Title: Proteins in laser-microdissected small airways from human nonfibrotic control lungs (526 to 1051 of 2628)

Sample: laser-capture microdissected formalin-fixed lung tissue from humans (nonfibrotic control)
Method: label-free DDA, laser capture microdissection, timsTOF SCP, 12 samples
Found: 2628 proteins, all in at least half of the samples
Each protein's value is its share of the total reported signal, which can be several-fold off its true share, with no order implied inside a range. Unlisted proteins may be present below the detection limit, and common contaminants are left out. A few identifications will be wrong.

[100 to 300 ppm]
symbol	protein
A2M	Alpha-2-macroglobulin
ABCB10	ATP-binding cassette sub-family B member 10, mitochondrial
ABCD3	ATP-binding cassette sub-family D member 3
ABHD14B	Putative protein-lysine deacylase ABHD14B
ACADM	Medium-chain specific acyl-CoA dehydrogenase, mitochondrial
ACADS	Short-chain specific acyl-CoA dehydrogenase, mitochondrial
ACADSB	Short/branched chain specific acyl-CoA dehydrogenase, mitochondrial
ACAT1	Acetyl-CoA acetyltransferase, mitochondrial
ACP1	Low molecular weight phosphotyrosine protein phosphatase
ACSS1	Acetyl-coenzyme A synthetase 2-like, mitochondrial
ACTG2	Actin, gamma-enteric smooth muscle
ACTR2	Actin-related protein 2
ADD1	Alpha-adducin
ADD3	Gamma-adducin
ADH5	Alcohol dehydrogenase class-3
AFG3L2	Mitochondrial inner membrane m-AAA protease component AFG3L2
AGA	N(4)-(beta-N-acetylglucosaminyl)-L-asparaginase
AGL	Glycogen debranching enzyme
AGO2	Protein argonaute-2
AHCYL1	S-adenosylhomocysteine hydrolase-like protein 1
AHSA1	Activator of 90 kDa heat shock protein ATPase homolog 1
AIFM1	Apoptosis-inducing factor 1, mitochondrial
AK2	Adenylate kinase 2, mitochondrial
AK3	GTP:AMP phosphotransferase AK3, mitochondrial
AK8	Adenylate kinase 8
AKAP9	A-kinase anchor protein 9
AKR1B1	Aldo-keto reductase family 1 member B1
ALAD	Delta-aminolevulinic acid dehydratase
ALDH16A1	Aldehyde dehydrogenase family 16 member A1
ALDH18A1	Delta-1-pyrroline-5-carboxylate synthase
ALDH3A2	Aldehyde dehydrogenase family 3 member A2
ALDH6A1	Methylmalonate-semialdehyde/malonate-semialdehyde dehydrogenase [acylating], mitochondrial
ALDOC	Fructose-bisphosphate aldolase C
ALYREF	THO complex subunit 4
AMY1B	Alpha-amylase 1B
ANXA6	Annexin A6
AOC3	Amine oxidase [copper-containing] 3
AP1M2	AP-1 complex subunit mu-2
AP2A1	AP-2 complex subunit alpha-1
APEH	Acylamino-acid-releasing enzyme
APEX1	DNA repair nuclease/redox regulator APEX1
APMAP	Adipocyte plasma membrane-associated protein
APPL2	DCC-interacting protein 13-beta
APRT	Adenine phosphoribosyltransferase
ARCN1	Coatomer subunit delta
ARF4	ADP-ribosylation factor 4
ARHGDIB	Rho GDP-dissociation inhibitor 2
ARPC2	Actin-related protein 2/3 complex subunit 2
ARPC3	Actin-related protein 2/3 complex subunit 3
ASS1	Argininosuccinate synthase
ATP1B1	Sodium/potassium-transporting ATPase subunit beta-1
ATP2B4	Plasma membrane calcium-transporting ATPase 4
ATP5F1C	ATP synthase F(1) complex subunit gamma, mitochondrial
ATP5F1D	ATP synthase F(1) complex subunit delta, mitochondrial
ATP5F1EP2	ATP synthase subunit epsilon-like protein, mitochondrial
ATP5IF1	ATPase inhibitor, mitochondrial
ATP5ME	ATP synthase F(0) complex subunit e, mitochondrial
ATP5PB	ATP synthase peripheral stalk subunit b, mitochondrial
ATP5PD	ATP synthase peripheral stalk subunit d, mitochondrial
ATP6V0C	V-type proton ATPase 16 kDa proteolipid subunit c
ATP6V1B2	V-type proton ATPase subunit B, brain isoform
ATP6V1E1	V-type proton ATPase subunit E 1
B2M	Beta-2-microglobulin
BASP1	Brain acid soluble protein 1
BCAP31	B-cell receptor-associated protein 31
BCKDHA	2-oxoisovalerate dehydrogenase subunit alpha, mitochondrial
BPNT1	3'(2'),5'-bisphosphate nucleotidase 1
BRI3BP	BRI3-binding protein
BUB3	Mitotic checkpoint protein BUB3
C4B	Complement C4-B
CALR	Calreticulin
CAMK2D	Calcium/calmodulin-dependent protein kinase type II subunit delta
CAPG	Macrophage-capping protein
CAPZA1	F-actin-capping protein subunit alpha-1
CAPZA2	F-actin-capping protein subunit alpha-2
CAST	Calpastatin
CBX3	Chromobox protein homolog 3
CD2AP	CD2-associated protein
CD74	HLA class II histocompatibility antigen gamma chain
CDC42	Cell division control protein 42 homolog
CFAP20	Cilia- and flagella-associated protein 20
CFAP45	Cilia- and flagella-associated protein 45
CFAP52	Cilia- and flagella-associated protein 52
CFAP58	Cilia- and flagella-associated protein 58
CFAP77	Cilia- and flagella-associated protein 77
CGN	Cingulin
CHCHD3	MICOS complex subunit MIC19
CHD4	Chromodomain-helicase-DNA-binding protein 4
CHMP4B	Charged multivesicular body protein 4b
CIRBP	Cold-inducible RNA-binding protein
CKMT1A	Creatine kinase U-type, mitochondrial
CLTA	Clathrin light chain A
CLU	Clusterin
CMPK1	UMP-CMP kinase
CNN3	Calponin-3
COL4A2	Collagen alpha-2(IV) chain
COL5A1	Collagen alpha-1(V) chain
COL8A1	Collagen alpha-1(VIII) chain
COMT	Catechol O-methyltransferase
COPG1	Coatomer subunit gamma-1
COX4I1	Cytochrome c oxidase subunit 4 isoform 1, mitochondrial
COX5B	Cytochrome c oxidase subunit 5B, mitochondrial
COX6B1	Cytochrome c oxidase subunit 6B1
CPA4	Carboxypeptidase A4
CPNE3	Copine-3
CPSF1	Cleavage and polyadenylation specificity factor subunit 1
CPSF6	Cleavage and polyadenylation specificity factor subunit 6
CPT1A	Carnitine O-palmitoyltransferase 1, liver isoform
CRIP1	Cysteine-rich protein 1
CRYM	Ketimine reductase mu-crystallin
CRYZ	Quinone oxidoreductase
CSE1L	Exportin-2
CST6	Cystatin-M
CTBP1	C-terminal-binding protein 1
CTSA	Lysosomal protective protein
CTSB	Cathepsin B
CTSH	Pro-cathepsin H
CTSZ	Cathepsin Z
CYB5R1	NADH-cytochrome b5 reductase 1
CYB5R3	NADH-cytochrome b5 reductase 3
CYFIP1	Cytoplasmic FMR1-interacting protein 1
DAD1	Dolichyl-diphosphooligosaccharide--protein glycosyltransferase subunit DAD1
DBI	Acyl-CoA-binding protein
DBNL	Drebrin-like protein
DCTN1	Dynactin subunit 1
DCTN2	Dynactin subunit 2
DCXR	L-xylulose reductase
DDRGK1	DDRGK domain-containing protein 1
DDX1	ATP-dependent RNA helicase DDX1
DDX19A	ATP-dependent RNA helicase DDX19A
DDX3X	ATP-dependent RNA helicase DDX3X
DECR1	2,4-dienoyl-CoA reductase [(3E)-enoyl-CoA-producing], mitochondrial
DHRS7B	Dehydrogenase/reductase SDR family member 7B
DIABLO	Diablo IAP-binding mitochondrial protein
DLAT	Dihydrolipoyllysine-residue acetyltransferase component of pyruvate dehydrogenase complex, mitochondrial
DLD	Dihydrolipoyl dehydrogenase, mitochondrial
DLST	Dihydrolipoyllysine-residue succinyltransferase component of 2-oxoglutarate dehydrogenase complex, mitochondrial
DNAJA1	DnaJ homolog subfamily A member 1
DNAJB13	DnaJ homolog subfamily B member 13
DNM2	Dynamin-2
DNPEP	Aspartyl aminopeptidase
DOCK7	Dedicator of cytokinesis protein 7
DPCD	Protein DPCD
DPP3	Dipeptidyl peptidase 3
DPP4	Dipeptidyl peptidase 4
DPP7	Dipeptidyl peptidase 2
DPYSL3	Dihydropyrimidinase-related protein 3
DRC7	Dynein regulatory complex subunit 7
DSTN	Destrin
DYNC1I2	Cytoplasmic dynein 1 intermediate chain 2
DYNC2H1	Cytoplasmic dynein 2 heavy chain 1
ECHDC1	Ethylmalonyl-CoA decarboxylase
ECHS1	Enoyl-CoA hydratase, mitochondrial
ECI1	Enoyl-CoA delta isomerase 1, mitochondrial
EFHC1	EF-hand domain-containing protein 1
EFHC2	EF-hand domain-containing family member C2
EFHD2	EF-hand domain-containing protein D2
EIF2S1	Eukaryotic translation initiation factor 2 subunit 1
EIF2S3	Eukaryotic translation initiation factor 2 subunit 3
EIF3A	Eukaryotic translation initiation factor 3 subunit A
EIF3E	Eukaryotic translation initiation factor 3 subunit E
EIF3F	Eukaryotic translation initiation factor 3 subunit F
EIF3I	Eukaryotic translation initiation factor 3 subunit I
EIF3L	Eukaryotic translation initiation factor 3 subunit L
EIF4G1	Eukaryotic translation initiation factor 4 gamma 1
EIF4H	Eukaryotic translation initiation factor 4H
EIF5B	Eukaryotic translation initiation factor 5B
EIF6	Eukaryotic translation initiation factor 6
EMD	Emerin
EPS8L2	Epidermal growth factor receptor kinase substrate 8-like protein 2
ERAP1	Endoplasmic reticulum aminopeptidase 1
ERH	Enhancer of rudimentary homolog
ESRP2	Epithelial splicing regulatory protein 2
ETFA	Electron transfer flavoprotein subunit alpha, mitochondrial
ETFB	Electron transfer flavoprotein subunit beta
EWSR1	RNA-binding protein EWS
F11R	Junctional adhesion molecule A
FARP1	FERM, ARHGEF and pleckstrin domain-containing protein 1
FBP1	Fructose-1,6-bisphosphatase 1
FGA	Fibrinogen alpha chain
FGB	Fibrinogen beta chain
FGD6	FYVE, RhoGEF and PH domain-containing protein 6
FH	Fumarate hydratase, mitochondrial
FLII	Protein flightless-1 homolog
FN1	Fibronectin
FNBP1L	Formin-binding protein 1-like
FTH1	Ferritin heavy chain
FUBP3	Far upstream element-binding protein 3
FUS	RNA-binding protein FUS
G6PD	Glucose-6-phosphate 1-dehydrogenase
GAA	Lysosomal alpha-glucosidase
GALM	Galactose mutarotase
GAS2L2	GAS2-like protein 2
GBA1	Lysosomal acid glucosylceramidase
GLG1	Golgi apparatus protein 1
GLIPR2	Golgi-associated plant pathogenesis-related protein 1
GPD1L	Glycerol-3-phosphate dehydrogenase 1-like protein
GPD2	Glycerol-3-phosphate dehydrogenase, mitochondrial
GPX1	Glutathione peroxidase 1
GSR	Glutathione reductase, mitochondrial
GSS	Glutathione synthetase
GSTK1	Glutathione S-transferase kappa 1
H1-10	Histone H1.10
H1-5	Histone H1.5
H2BC26	Histone H2B type 3-B
HADH	Hydroxyacyl-coenzyme A dehydrogenase, mitochondrial
HDGF	Hepatoma-derived growth factor
HDLBP	Vigilin
HEBP2	Heme-binding protein 2
HEXB	Beta-hexosaminidase subunit beta
HIBADH	3-hydroxyisobutyrate dehydrogenase, mitochondrial
HINT1	Adenosine 5'-monophosphoramidase HINT1
HLA-B	HLA class I histocompatibility antigen, B alpha chain
HLA-DRB1	HLA class II histocompatibility antigen, DRB1 beta chain
HMGB1	High mobility group protein B1
HMGB3	High mobility group protein B3
HNMT	Histamine N-methyltransferase
HNRNPDL	Heterogeneous nuclear ribonucleoprotein D-like
HNRNPUL2	Heterogeneous nuclear ribonucleoprotein U-like protein 2
HP1BP3	Heterochromatin protein 1-binding protein 3
HSD17B10	3-hydroxyacyl-CoA dehydrogenase type-2
HSD17B13	17-beta-hydroxysteroid dehydrogenase 13
HSD17B8	(3R)-3-hydroxyacyl-CoA dehydrogenase
HSDL2	Hydroxysteroid dehydrogenase-like protein 2
HSPA2	Heat shock-related 70 kDa protein 2
HSPG2	Basement membrane-specific heparan sulfate proteoglycan core protein
IARS1	Isoleucine--tRNA ligase, cytoplasmic
IDH3A	Isocitrate dehydrogenase [NAD] subunit alpha, mitochondrial
IFT140	Intraflagellar transport protein 140 homolog
IFT172	Intraflagellar transport protein 172 homolog
IFT57	Intraflagellar transport protein 57 homolog
IFT74	Intraflagellar transport protein 74 homolog
IFT88	Intraflagellar transport protein 88 homolog
IGF2BP2	Insulin-like growth factor 2 mRNA-binding protein 2
IGHG3	Immunoglobulin heavy constant gamma 3
IGLL5	Immunoglobulin lambda-like polypeptide 5
ILF2	Interleukin enhancer-binding factor 2
IMPA2	Inositol monophosphatase 2
IQGAP2	Ras GTPase-activating-like protein IQGAP2
ISOC2	Isochorismatase domain-containing protein 2
ITGB1	Integrin beta-1
IVD	Isovaleryl-CoA dehydrogenase, mitochondrial
JCHAIN	Immunoglobulin J chain
JPT2	Jupiter microtubule associated homolog 2
KARS1	Lysine--tRNA ligase
KIAA1217	Sickle tail protein homolog
KIF21A	Kinesin-like protein KIF21A
KIF5B	Kinesin-1 heavy chain
KPNB1	Importin subunit beta-1
LANCL1	Glutathione S-transferase LANCL1
LARS1	Leucine--tRNA ligase, cytoplasmic
LGALS1	Galectin-1
LIN7C	Protein lin-7 homolog C
LLGL2	LLGL scribble cell polarity complex component 2
LMAN1	Protein ERGIC-53
LMAN2	Vesicular integral-membrane protein VIP36
LONP1	Lon protease homolog, mitochondrial
LRRC47	Leucine-rich repeat-containing protein 47
LTBP2	Latent-transforming growth factor beta-binding protein 2
LUC7L2	Putative RNA-binding protein Luc7-like 2
LUM	Lumican
LXN	Latexin
LYPLA1	Acyl-protein thioesterase 1
MAGT1	Dolichyl-diphosphooligosaccharide--protein glycosyltransferase subunit MAGT1
MAL2	Protein MAL2
MAOB	Amine oxidase [flavin-containing] B
MAP1B	Microtubule-associated protein 1B
MAP4	Microtubule-associated protein 4
MAT2A	S-adenosylmethionine synthase isoform type-2
MBNL1	Muscleblind-like protein 1
MCU	Calcium uniporter protein, mitochondrial
ME1	NADP-dependent malic enzyme
MGST1	Microsomal glutathione S-transferase 1
MGST2	Microsomal glutathione S-transferase 2
MICU2	Calcium uptake protein 2, mitochondrial
MLF2	Myeloid leukemia factor 2
MOGS	Mannosyl-oligosaccharide glucosidase
MPST	3-mercaptopyruvate sulfurtransferase
MTCH1	Mitochondrial carrier homolog 1
MTHFD1	C-1-tetrahydrofolate synthase, cytoplasmic
MUC5AC	Mucin-5AC
MYEF2	Myelin expression factor 2
MYH10	Myosin-10
MYH11	Myosin-11
MYLK	Myosin light chain kinase, smooth muscle
MYO1C	Unconventional myosin-Ic
MYO1D	Unconventional myosin-Id
NACA	Nascent polypeptide-associated complex subunit alpha, muscle-specific form
NAGK	N-acetyl-D-glucosamine kinase
NAP1L4	Nucleosome assembly protein 1-like 4
NAPA	Alpha-soluble NSF attachment protein
NAPRT	Nicotinate phosphoribosyltransferase
NCLN	BOS complex subunit NCLN
NCOA5	Nuclear receptor coactivator 5
NDUFS1	NADH-ubiquinone oxidoreductase 75 kDa subunit, mitochondrial
NEFM	Neurofilament medium polypeptide
NES	Nestin
NHERF2	Na(+)/H(+) exchange regulatory cofactor NHE-RF2
NIT2	Omega-amidase NIT2
NME7	Nucleoside diphosphate kinase homolog 7
NNT	NAD(P) transhydrogenase, mitochondrial
NPM1	Nucleophosmin
NSF	Vesicle-fusing ATPase
NSFL1C	NSFL1 cofactor p47
NTPCR	Cancer-related nucleoside-triphosphatase
NUDT5	ADP-sugar pyrophosphatase
NUP210	Nuclear pore membrane glycoprotein 210
NUP93	Nuclear pore complex protein Nup93
NUP98	Nuclear pore complex protein Nup98-Nup96
NUTF2	Nuclear transport factor 2
ODAD1	Outer dynein arm-docking complex subunit 1
OSCP1	Protein OSCP1
OTUB1	Ubiquitin thioesterase OTUB1
PABPN1	Polyadenylate-binding protein 2
PACRG	Parkin coregulated gene protein
PAPSS1	Bifunctional 3'-phosphoadenosine 5'-phosphosulfate synthase 1
PARP1	Poly [ADP-ribose] polymerase 1
PAXX	Protein PAXX
PCMT1	Protein-L-isoaspartate(D-aspartate) O-methyltransferase
PCNA	Proliferating cell nuclear antigen
PCYOX1	Prenylcysteine oxidase 1
PCYT1A	Choline-phosphate cytidylyltransferase A
PDCD5	Programmed cell death protein 5
PDHA1	Pyruvate dehydrogenase E1 component subunit alpha, somatic form, mitochondrial
PDLIM2	PDZ and LIM domain protein 2
PDXK	Pyridoxal kinase
PGAM1	Phosphoglycerate mutase 1
PGM1	Phosphoglucomutase-1
PGM2	Phosphopentomutase
PHGDH	D-3-phosphoglycerate dehydrogenase
PLP2	Proteolipid protein 2
PNP	Purine nucleoside phosphorylase
PPA1	Inorganic pyrophosphatase
PPIH	Peptidyl-prolyl cis-trans isomerase H
PPOX	Protoporphyrinogen oxidase
PPP1CB	Serine/threonine-protein phosphatase PP1-beta catalytic subunit
PPP2R1A	Serine/threonine-protein phosphatase 2A 65 kDa regulatory subunit A alpha isoform
PPT1	Palmitoyl-protein thioesterase 1
PRDX4	Peroxiredoxin-4
PRMT5	Protein arginine N-methyltransferase 5
PRPF19	Pre-mRNA-processing factor 19
PRPF8	Pre-mRNA-processing-splicing factor 8
PRPS1	Ribose-phosphate pyrophosphokinase 1
PSAP	Prosaposin
PSMA2	Proteasome subunit alpha type-2
PSMA4	Proteasome subunit alpha type-4
PSMB2	Proteasome subunit beta type-2
PSMB9	Proteasome subunit beta type-9
PSMC1	26S proteasome regulatory subunit 4
PSMC2	26S proteasome regulatory subunit 7
PSMC5	26S proteasome regulatory subunit 8
PSMC6	26S proteasome regulatory subunit 10B
PSMD11	26S proteasome non-ATPase regulatory subunit 11
PSMD3	26S proteasome non-ATPase regulatory subunit 3
PSPC1	Paraspeckle component 1
PTBP3	Polypyrimidine tract-binding protein 3
PTGES3	Prostaglandin E synthase 3
PTGR1	Prostaglandin reductase 1
PTMA	Prothymosin alpha
PTMS	Parathymosin
PURA	Transcriptional activator protein Pur-alpha
QARS1	Glutamine--tRNA ligase
QSOX1	Sulfhydryl oxidase 1
RAB10	Ras-related protein Rab-10
RAB18	Ras-related protein Rab-18
RAB1B	Ras-related protein Rab-1B
RAB2A	Ras-related protein Rab-2A
RAB3D	Ras-related protein Rab-3D
RAB5C	Ras-related protein Rab-5C
RAC1	Ras-related C3 botulinum toxin substrate 1
RALY	RNA-binding protein Raly
RAP1B	Ras-related protein Rap-1b
RARS1	Arginine--tRNA ligase, cytoplasmic
RBBP4	Histone-binding protein RBBP4
RBM8A	RNA-binding protein 8A
RCC1	Regulator of chromosome condensation
RCN1	Reticulocalbin-1
RECQL	ATP-dependent DNA helicase Q1
RHOA	Transforming protein RhoA
ROPN1L	Ropporin-1-like protein
RPL10	Large ribosomal subunit protein uL16
RPL12	Large ribosomal subunit protein uL11
RPL13A	Large ribosomal subunit protein uL13
RPL14	Large ribosomal subunit protein eL14
RPL19	Large ribosomal subunit protein eL19
RPL23	Large ribosomal subunit protein uL14
RPL24	Large ribosomal subunit protein eL24
RPL26	Large ribosomal subunit protein uL24
RPL27	Large ribosomal subunit protein eL27
RPL27A	Large ribosomal subunit protein uL15
RPL28	Large ribosomal subunit protein eL28
RPL29	Large ribosomal subunit protein eL29
RPL3	Large ribosomal subunit protein uL3
RPL30	Large ribosomal subunit protein eL30
RPL34	Large ribosomal subunit protein eL34
RPL35	Large ribosomal subunit protein uL29
RPLP0	Large ribosomal subunit protein uL10
RPLP2	Large ribosomal subunit protein P2
RPN2	Dolichyl-diphosphooligosaccharide--protein glycosyltransferase subunit 2
RPS13	Small ribosomal subunit protein uS15
RPS15A	Small ribosomal subunit protein uS8
RPS2	Small ribosomal subunit protein uS5
RPS21	Small ribosomal subunit protein eS21
RPS28	Small ribosomal subunit protein eS28
RPS4Y1	Small ribosomal subunit protein eS4, Y isoform 1
RPS6	Small ribosomal subunit protein eS6
RSPH1	Radial spoke head 1 homolog
RSPH14	Radial spoke head 14 homolog
RSPH3	Radial spoke head protein 3 homolog
RSPH9	Radial spoke head protein 9 homolog
RTN4	Reticulon-4
S100A14	Protein S100-A14
S100P	Protein S100-P
SARG	Specifically androgen-regulated gene protein
SART3	Spliceosome associated factor 3, U4/U6 recycling protein
SAXO2	Stabilizer of axonemal microtubules 2
SAXO4	Stabilizer of axonemal microtubules 4
SCAMP2	Secretory carrier-associated membrane protein 2
SCARB2	Lysosome membrane protein 2
SCCPDH	Saccharopine dehydrogenase-like oxidoreductase
SCPEP1	Retinoid-inducible serine carboxypeptidase
SCYL1	N-terminal kinase-like protein
SDR9C7	Short-chain dehydrogenase/reductase family 9C member 7
SEC23B	Protein transport protein Sec23B
SEC24C	Protein transport protein Sec24C
SEC31A	Protein transport protein Sec31A
SEC61A1	Protein transport protein Sec61 subunit alpha isoform 1
SEPTIN11	Septin-11
SERBP1	SERPINE1 mRNA-binding protein 1
SERPINA3	Alpha-1-antichymotrypsin
SERPINB7	Serpin B7
SF3A1	Splicing factor 3A subunit 1
SF3B1	Splicing factor 3B subunit 1
SF3B2	Splicing factor 3B subunit 2
SFXN1	Sideroflexin-1
SH3BGRL3	SH3 domain-binding glutamic acid-rich-like protein 3
SHMT2	Serine hydroxymethyltransferase, mitochondrial
SLC25A11	Mitochondrial 2-oxoglutarate/malate carrier protein
SLTM	SAFB-like transcription modulator
SNRPA	U1 small nuclear ribonucleoprotein A
SNRPD1	Small nuclear ribonucleoprotein Sm D1
SNRPD3	Small nuclear ribonucleoprotein Sm D3
SNRPE	Small nuclear ribonucleoprotein E
SNTB1	Beta-1-syntrophin
SNX2	Sorting nexin-2
SNX3	Sorting nexin-3
SOD1	Superoxide dismutase [Cu-Zn]
SON	Protein SON
SORD	Sorbitol dehydrogenase
SPACA9	Sperm acrosome-associated protein 9
SPCS2	Signal peptidase complex subunit 2
SPR	Sepiapterin reductase
SQOR	Sulfide:quinone oxidoreductase, mitochondrial
SRP9	Signal recognition particle 9 kDa protein
SSB	Lupus La protein
SSBP1	Single-stranded DNA-binding protein, mitochondrial
STAT1	Signal transducer and activator of transcription 1-alpha/beta
STING1	Stimulator of interferon genes protein
STOML2	Stomatin-like protein 2, mitochondrial
STS	Steryl-sulfatase
STT3B	Dolichyl-diphosphooligosaccharide--protein glycosyltransferase subunit STT3B
STX7	Syntaxin-7
STXBP2	Syntaxin-binding protein 2
SUCLG2	Succinate--CoA ligase [GDP-forming] subunit beta, mitochondrial
SUGT1	Protein SGT1 homolog
SUMF2	Inactive C-alpha-formylglycine-generating enzyme 2
SUMO2	Small ubiquitin-related modifier 2
SUPT6H	Transcription elongation factor SPT6
SURF4	Surfeit locus protein 4
SYNCRIP	Heterogeneous nuclear ribonucleoprotein Q
SYNE1	Nesprin-1
SYPL1	Synaptophysin-like protein 1
SYTL1	Synaptotagmin-like protein 1
TACSTD2	Tumor-associated calcium signal transducer 2
TARDBP	TAR DNA-binding protein 43
TBCA	Tubulin-specific chaperone A
TEKT3	Tektin-3
TEKT4	Tektin-4
TJP3	Tight junction protein ZO-3
TKFC	Triokinase/FMN cyclase
TM9SF3	Transmembrane 9 superfamily member 3
TMED10	Transmembrane emp24 domain-containing protein 10
TMEM43	Transmembrane protein 43
TMEM63A	Mechanosensitive cation channel TMEM63A
TMOD3	Tropomodulin-3
TMPO	Lamina-associated polypeptide 2, isoforms beta/gamma
TMSB10	Thymosin beta-10
TMX1	Thioredoxin-related transmembrane protein 1
TOMM20	Mitochondrial import receptor subunit TOM20 homolog
TOMM34	Mitochondrial import receptor subunit TOM34
TP53BP1	TP53-binding protein 1
TPP1	Tripeptidyl-peptidase 1
TPP2	Tripeptidyl-peptidase 2
TPPP	Tubulin polymerization-promoting protein
TRA2B	Transformer-2 protein homolog beta
TRAP1	Heat shock protein 75 kDa, mitochondrial
TST	Thiosulfate sulfurtransferase
TUBA4A	Tubulin alpha-4A chain
UBE2N	Ubiquitin-conjugating enzyme E2 N
UFC1	Ubiquitin-fold modifier-conjugating enzyme 1
UFL1	E3 UFM1-protein ligase 1
UGGT1	UDP-glucose:glycoprotein glucosyltransferase 1
UGP2	UTP--glucose-1-phosphate uridylyltransferase
UPF1	Regulator of nonsense transcripts 1
UPF2	Regulator of nonsense transcripts 2
UQCRC2	Cytochrome b-c1 complex subunit 2, mitochondrial
UQCRFS1	Cytochrome b-c1 complex subunit Rieske, mitochondrial
USO1	General vesicular transport factor p115
USP5	Ubiquitin carboxyl-terminal hydrolase 5
USP7	Ubiquitin carboxyl-terminal hydrolase 7
UTRN	Utrophin
VAMP3	Vesicle-associated membrane protein 3
VAMP8	Vesicle-associated membrane protein 8
VAPA	Vesicle-associated membrane protein-associated protein A
VARS1	Valine--tRNA ligase
VPS26A	Vacuolar protein sorting-associated protein 26A
VPS35	Vacuolar protein sorting-associated protein 35
VWA5A	von Willebrand factor A domain-containing protein 5A
WARS1	Tryptophan--tRNA ligase, cytoplasmic
WASHC5	WASH complex subunit 5
WFS1	Wolframin
XPO1	Exportin-1
YBX1	Y-box-binding protein 1
YBX3	Y-box-binding protein 3
YWHAQ	14-3-3 protein theta
ZC3HAV1	Zinc finger CCCH-type antiviral protein 1